Title: Arabidopsis thaliana XTH24 Xyloglucan endotransglucosylase/hydrolase protein 24

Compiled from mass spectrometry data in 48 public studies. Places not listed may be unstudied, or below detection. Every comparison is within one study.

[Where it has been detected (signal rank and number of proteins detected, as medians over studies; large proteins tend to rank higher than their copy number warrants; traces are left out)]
leaf trichomes	rank 110 of 940 (1 study)
leaf epidermis (Arabidopsis thaliana with Fusarium graminearum)	rank 660 of 3600 (1 study)
seedling (Arabidopsis thaliana with Actinacidiphila bryophytorum)	rank 700 of 2400 (1 study)
leaf epidermis	rank 890 of 3700 (1 study)
seedling (Arabidopsis thaliana with Actinacidiphila cocklensis)	rank 780 of 2400 (1 study)
root	rank 1200 of 4800 (5 studies, 930 to 3100)
cell suspension culture	rank 1300 of 4800 (1 study)
cultured cells	rank 1400 of 5100 (2 studies, 430 to 2400)
shoot	rank 1300 of 4100 (6 studies, 190 to 2900)
leaf	rank 1100 of 2900 (10 studies, middle half 830 to 1600)
seedling	rank 1400 of 4300 (11 studies, middle half 810 to 1900)
whole plant	rank 1600 of 4600 (5 studies, 960 to 2700)
rosette	rank 1700 of 4600 (2 studies, 1400 to 2000)

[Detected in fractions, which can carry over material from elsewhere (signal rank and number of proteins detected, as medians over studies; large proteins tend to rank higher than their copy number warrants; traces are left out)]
leaf apoplast, apoplastic fluid (Arabidopsis thaliana with Albugo candida)	rank 30 of 2000 (1 study)
leaf apoplast, apoplastic fluid (Arabidopsis thaliana with Albugo laibachii)	rank 54 of 2000 (1 study)
leaf apoplast, apoplastic fluid	rank 57 of 1400 (2 studies, 48 to 66)
leaf, apoplastic fluid	rank 170 of 1300 (1 study)
rosette, apoplast	rank 200 of 780 (1 study)
hypocotyl, cytosol	rank 460 of 2900 (1 study)
leaf, cell wall	rank 600 of 2300 (1 study)

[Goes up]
phosphate vs phosphite, in Arabidopsis thaliana suspension cell cultures: 1.9× (n=4)
hypk-1 mutant vs wild type, in leaves of Arabidopsis thaliana plants: 1.7× (n=3)
pNHP1 line vs wild type, in leaves of 28-day-old Arabidopsis thaliana plants: 4× (n=3)
pNHP2 line vs wild type, in leaves of 28-day-old Arabidopsis thaliana plants: 4.8× (n=3)
Albugo candida Nc2 infection (10 days) vs uninfected, in apoplastic fluid from leaves of Arabidopsis thaliana: 3.4× (n=3)
cold acclimation vs non-acclimated, in apoplastic cell wall-associated proteins extracted with CaCl2 from rosettes of Arabidopsis thaliana accession Col-0: 2× (n=4)
clpc1 mutant vs wild type, in seedlings of Arabidopsis thaliana Col-0: 3× (n=3)
gun1-101 clpc1 double mutant (20 days) vs wild type (11 days), in seedlings of Arabidopsis thaliana Col-0: 2× (n=3)
chs5 mutant vs Col-0 wild type, both mock-inoculated, in axenic Arabidopsis thaliana seedlings grown in vitro for 24 days: 1.5× (n=3)
heat acclimation (37 °C, 4.5 h) vs control 22 °C, rof1 rof2 double mutant, in rof1 rof2 double mutant Arabidopsis thaliana seedlings: 2.3× (n=3)
var1-1 mutant vs wild type, under cold stress at 12 °C, in whole Arabidopsis thaliana plants: 130× (n=3)
carbon starvation vs control with carbon, in Arabidopsis thaliana Col-0 plants: 19× (n=4)
nitrogen starvation vs control with nitrogen, in Arabidopsis thaliana Col-0 plants: 2× (n=4)
carbon starvation vs control with carbon, in atg5 knockout, in Arabidopsis thaliana plants: 18× (n=4)
nitrogen starvation vs control with nitrogen, in atg5 knockout, in Arabidopsis thaliana plants: 2.6× (n=4); this study has 4 more such comparisons

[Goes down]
phosphite vs phosphate-starved, in Arabidopsis thaliana suspension cell cultures: 2.1× (n=4)
ciaf1-1 mutant vs wild type Col-0, in leaves of mature rosette of Arabidopsis thaliana: 1.5× (n=2)
proUBQ10::sfGFP-MfnG (OMY-producing) vs wild type, in roots of 14-day-old Arabidopsis thaliana seedlings grown on MS Gelzan plates: 4.4× (n=3)
72 h white light vs 0 h (etiolated), in whole seedlings of Arabidopsis thaliana Col-0 grown 3 days in the dark: 2.9× (n=3)
96 h white light vs 0 h (etiolated), in whole seedlings of Arabidopsis thaliana Col-0 grown 3 days in the dark: 3.2× (n=3)
rof1 rof2 double mutant vs wild type, both at 22 °C, in rof1 rof2 double mutant Arabidopsis thaliana seedlings vs wild-type Arabidopsis thaliana seedlings: 4.6× (n=3)
rof1 rof2 double mutant vs wild type, both after heat acclimation at 37 °C, in rof1 rof2 double mutant Arabidopsis thaliana seedlings vs wild-type Arabidopsis thaliana seedlings: 3.2× (n=3)
cycloheximide (24 h) vs no cycloheximide (24 h), wild type, in 15-day-old Arabidopsis thaliana Col-0 seedlings grown on MS agar with 1% sucrose: 2.9× (n=5)
48 h phosphate resupply vs continued phosphate starvation, in shoots of Arabidopsis thaliana seedlings: 2.3× (n=4)

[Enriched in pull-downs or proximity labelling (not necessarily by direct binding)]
AHA-labelled click enrichment vs no-AHA control, in click-enriched newly synthesized proteins from Arabidopsis thaliana seedlings: 5.9× (n=4)
RSB-TurboID pull-down vs YFP-TurboID control, in streptavidin pull-downs from biotin-treated Arabidopsis thaliana seedlings expressing TurboID fusions: 2.1× (n=3)
TurboID-ROP6 pull-down vs TurboID-YFP alone, both mock-treated, in streptavidin pull-downs from 7-day-old Arabidopsis thaliana seedlings expressing TurboID-Venus-ROP6 vs streptavidin pull-downs from 7-day-old Arabidopsis thaliana seedlings expressing TurboID-YFP: quantified only in ROP6 mock (n=3)

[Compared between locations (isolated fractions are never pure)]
purified trichomes vs trichome-depleted leaf, in Arabidopsis thaliana: 3.6× higher (n=4)